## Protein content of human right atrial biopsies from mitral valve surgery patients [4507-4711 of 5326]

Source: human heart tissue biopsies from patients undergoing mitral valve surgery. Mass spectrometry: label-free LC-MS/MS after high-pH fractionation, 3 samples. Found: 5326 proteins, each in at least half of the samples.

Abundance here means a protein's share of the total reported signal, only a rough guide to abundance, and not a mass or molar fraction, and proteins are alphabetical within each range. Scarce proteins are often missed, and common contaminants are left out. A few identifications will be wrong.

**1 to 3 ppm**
gene	protein
AAAS	Aladin
ABHD2	Monoacylglycerol lipase ABHD2
ADAM17	Disintegrin and metalloproteinase domain-containing protein 17
ADCK5	Uncharacterized aarF domain-containing protein kinase 5
ADPGK	ADP-dependent glucokinase
AKT3	RAC-gamma serine/threonine-protein kinase
ALG9	Alpha-1,2-mannosyltransferase ALG9
ALPL	Alkaline phosphatase, tissue-nonspecific isozyme
AMDHD2	N-acetylglucosamine-6-phosphate deacetylase
ARAF	A-Raf proto-oncogene, serine/threonine kinase
ARHGEF10	Rho guanine nucleotide exchange factor 10
ARL2BP	ADP-ribosylation factor-like protein 2-binding protein
ARL8B	ADP-ribosylation factor-like protein 8B
ARMC6	Armadillo repeat-containing protein 6
ARMCX3	Armadillo repeat-containing X-linked protein 3
BCL2L1	Bcl-2-like protein 1
BIRC6	Dual E2 ubiquitin-conjugating enzyme/E3 ubiquitin-protein ligase BIRC6
BMP2K	BMP2 inducible kinase
BORCS5	BLOC-1-related complex subunit 5
C1RL	Complement C1r subcomponent-like protein
C3orf33	Protein C3orf33
CADM2	Cell adhesion molecule 2
CAMK1	Calcium/calmodulin-dependent protein kinase type 1
CAPN7	Calpain-7
CARMIL1	F-actin-uncapping protein LRRC16A
CASTOR2	Cytosolic arginine sensor for mTORC1 subunit 2
CCDC12	coiled-coil domain containing 12
CCDC8	Coiled-coil domain-containing protein 8
CCDC92	Coiled-coil domain-containing protein 92
CCL18	C-C motif chemokine 18
CD248	Endosialin
CD300LG	CMRF35-like molecule 9
CD74	HLA class II histocompatibility antigen gamma chain
CDA	Cytidine deaminase
CDK16	Cyclin-dependent kinase 16
CDK17	Cyclin-dependent kinase 17
CDK6	Cyclin-dependent kinase 6
CDKN2AIP	CDKN2A-interacting protein
CGGBP1	CGG triplet repeat-binding protein 1
CLIC6	Chloride intracellular channel protein 6
CMTR1	Cap-specific mRNA (nucleoside-2'-O-)-methyltransferase 1
CNDP1	Beta-Ala-His dipeptidase
COL3A1	Collagen alpha-1(III) chain
COL5A1	Collagen alpha-1(V) chain
COLEC12	Collectin-12
COMMD7	COMM domain-containing protein 7
COPZ2	Coatomer subunit zeta-2
CRTAP	Cartilage-associated protein
CSNK1D	Casein kinase I isoform delta
CSTF1	Cleavage stimulation factor subunit 1
CSTF3	Cleavage stimulation factor subunit 3
CYLD	Ubiquitin carboxyl-terminal hydrolase CYLD
CYP2J2	Cytochrome P450 2J2
DDX20	Probable ATP-dependent RNA helicase DDX20
DDX39A	ATP-dependent RNA helicase DDX39A
DGKA	Diacylglycerol kinase alpha
DIRAS1	GTP-binding protein Di-Ras1
DNAJB12	DnaJ (Hsp40) homolog, subfamily B, member 12
EHBP1	EH domain-binding protein 1
EIF4G3	eukaryotic translation initiation factor 4 gamma, 3
ELMO2	Engulfment and cell motility protein 2
EMC4	ER membrane protein complex subunit 4
ERBB2	Receptor tyrosine-protein kinase erbB-2
EXD2	Exonuclease 3'-5' domain-containing protein 2
EXOSC5	Exosome complex component RRP46
FBXL8	F-box/LRR-repeat protein 8
FIBP	Acidic fibroblast growth factor intracellular-binding protein
FMO4	Dimethylaniline monooxygenase [N-oxide-forming] 4
FOCAD	Focadhesin
GABARAP	Gamma-aminobutyric acid receptor-associated protein
GABPA	GA-binding protein alpha chain
GAR1	H/ACA ribonucleoprotein complex subunit 1
GASK1B	Golgi-associated kinase 1B
GCHFR	GTP cyclohydrolase 1 feedback regulatory protein
GK2	Glycerol kinase 2
GOLM2	Protein GOLM2
GPRIN3	G protein-regulated inducer of neurite outgrowth 3
GUCY1B1	Guanylate cyclase soluble subunit beta-1
HACD1	Very-long-chain (3R)-3-hydroxyacyl-CoA dehydratase 1
HFE	Hereditary hemochromatosis protein
HGFAC	HGF activator
HK2	Hexokinase-2
HMOX1	Heme oxygenase 1
HOMER2	Homer protein homolog 2
HOOK2	Protein Hook homolog 2
HSPA14	Heat shock 70 kDa protein 14
IDI1	Isopentenyl-diphosphate Delta-isomerase 1
IFIT2	Interferon-induced protein with tetratricopeptide repeats 2
IGF2	Insulin-like growth factor 2
IGF2BP3	Insulin-like growth factor 2 mRNA-binding protein 3
IK	Protein Red
IKBKB	Inhibitor of nuclear factor kappa-B kinase subunit beta
ITIH5	inter-alpha-trypsin inhibitor heavy chain family, member 5
ITLN2	Intelectin-2
KATNAL1	Katanin p60 ATPase-containing subunit A-like 1
KIDINS220	Kinase D-interacting substrate of 220 kDa
KLC2	Kinesin light chain 2
LAMA1	Laminin subunit alpha-1
LMTK2	Serine/threonine-protein kinase LMTK2
MBLAC1	Metallo-beta-lactamase domain-containing protein 1
MCM7	DNA replication licensing factor MCM7
MGST2	Microsomal glutathione S-transferase 2
MORC3	MORC family CW-type zinc finger protein 3
MPP2	membrane protein, palmitoylated 2 (MAGUK p55 subfamily member 2)
MRPL42	Large ribosomal subunit protein mL42
MTERF2	Transcription termination factor 2, mitochondrial
MTFP1	Mitochondrial fission process protein 1
MTMR12	Myotubularin-related protein 12
MTMR14	Phosphatidylinositol-3,5-bisphosphate 3-phosphatase MTMR14
MVB12B	Multivesicular body subunit 12B
MYD88	Myeloid differentiation primary response protein MyD88
MYEF2	myelin expression factor 2
MYO1E	Unconventional myosin-Ie
N4BP1	NEDD4-binding protein 1
NAGA	Alpha-N-acetylgalactosaminidase
NECAP2	Adaptin ear-binding coat-associated protein 2
NEDD4L	E3 ubiquitin-protein ligase NEDD4-like
NMRAL1	NmrA-like family domain-containing protein 1
NOP2	28S rRNA (cytosine(4447)-C(5))-methyltransferase
NRBP2	Nuclear receptor-binding protein 2
NUDT1	Oxidized purine nucleoside triphosphate hydrolase
NUP205	Nuclear pore complex protein Nup205
OAS3	2'-5'-oligoadenylate synthase 3
OCRL	Inositol polyphosphate 5-phosphatase OCRL
OSBPL6	Oxysterol-binding protein-related protein 6
OSGEPL1	tRNA N6-adenosine threonylcarbamoyltransferase, mitochondrial
OSTM1	Osteopetrosis-associated transmembrane protein 1
PAF1	RNA polymerase II-associated factor 1 homolog
PANK2	Pantothenate kinase 2, mitochondrial
PARP9	Protein mono-ADP-ribosyltransferase PARP9
PCTP	Phosphatidylcholine transfer protein
PDS5A	Sister chromatid cohesion protein PDS5 homolog A
PEX5	peroxisomal biogenesis factor 5
PHKG2	Phosphorylase b kinase gamma catalytic chain, liver/testis isoform
PIGT	GPI-anchor transamidase component PIGT
PIK3R2	Phosphatidylinositol 3-kinase regulatory subunit beta
PKP4	Plakophilin-4
PLEKHF2	Pleckstrin homology domain-containing family F member 2
PLXNB1	Plexin-B1
POLR2D	DNA-directed RNA polymerase II subunit RPB4
POLR2L	DNA-directed RNA polymerases I, II, and III subunit RPABC5
PPAT	Amidophosphoribosyltransferase
PPP1R13B	Apoptosis-stimulating of p53 protein 1
PPP1R18	Phostensin
PPWD1	Peptidylprolyl isomerase domain and WD repeat-containing protein 1
PQBP1	Polyglutamine-binding protein 1
PROC	Vitamin K-dependent protein C
PRORP	Mitochondrial ribonuclease P catalytic subunit
PRPF4	U4/U6 small nuclear ribonucleoprotein Prp4
PTEN	Phosphatidylinositol 3,4,5-trisphosphate 3-phosphatase and dual-specificity protein phosphatase PTEN
RAB11FIP1	Rab11 family-interacting protein 1
RALGAPB	Ral GTPase-activating protein subunit beta
RANBP9	Ran-binding protein 9
RAP1GAP2	Rap1 GTPase-activating protein 2
RBCK1	RanBP-type and C3HC4-type zinc finger-containing protein 1
RBM15	RNA-binding protein 15
RNF146	E3 ubiquitin-protein ligase RNF146
RRAGA/RRAGB	Ras-related GTP-binding protein A
RRM2B	Ribonucleoside-diphosphate reductase subunit M2 B
RTN1	Reticulon-1
RWDD4	RWD domain-containing protein 4
SBK2	Serine/threonine-protein kinase SBK2
SBSPON	Somatomedin-B and thrombospondin type-1 domain-containing protein
SEC11A	Signal peptidase complex catalytic subunit SEC11A
SEPTIN4	Septin-4
SETD9	SET domain-containing protein 9
SGPL1	Sphingosine-1-phosphate lyase 1
SLC12A2	Solute carrier family 12 member 2
SLC25A21	Mitochondrial 2-oxodicarboxylate carrier
SLC44A1	Choline transporter-like protein 1
SLC4A1AP	solute carrier family 4 (anion exchanger), member 1, adaptor protein
SMAP2	Stromal membrane-associated protein 2
SNAPIN	SNARE-associated protein Snapin
SNX14	Sorting nexin-14
SPOCK1	Testican-1
SREK1	Splicing regulatory glutamine/lysine-rich protein 1
SRP19	Signal recognition particle 19 kDa protein
SSU72	RNA polymerase II subunit A C-terminal domain phosphatase SSU72
STK11	Serine/threonine-protein kinase STK11
STK25	Serine/threonine-protein kinase 25
STK33	Serine/threonine-protein kinase 33
STK4	Serine/threonine-protein kinase 4
STRIP1	Striatin-interacting protein 1
SVIP	Small VCP/p97-interacting protein
TAF10	Transcription initiation factor TFIID subunit 10
TAX1BP1	Tax1-binding protein 1
TERF2IP	Telomeric repeat-binding factor 2-interacting protein 1
TMED8	Protein TMED8
TNNI3K	Serine/threonine-protein kinase TNNI3K
TPK1	Thiamine pyrophosphokinase 1
TRAF6	TNF receptor-associated factor 6
TRARG1	Trafficking regulator of GLUT4 1
TRIM33	E3 ubiquitin-protein ligase TRIM33
TSC22D2	TSC22 domain family protein 2
UBXN2B	UBX domain-containing protein 2B
UNC119B	Protein unc-119 homolog B
USP25	Ubiquitin carboxyl-terminal hydrolase 25
VIPAS39	Spermatogenesis-defective protein 39 homolog
VPS39	Vam6/Vps39-like protein
WBP11	WW domain-binding protein 11
XIAP	E3 ubiquitin-protein ligase XIAP
ZC2HC1A	Zinc finger C2HC domain-containing protein 1A
ZC3H7B	Zinc finger CCCH domain-containing protein 7B
ZNG1B	Zinc-regulated GTPase metalloprotein activator 1B
ZSCAN18	Zinc finger and SCAN domain-containing protein 18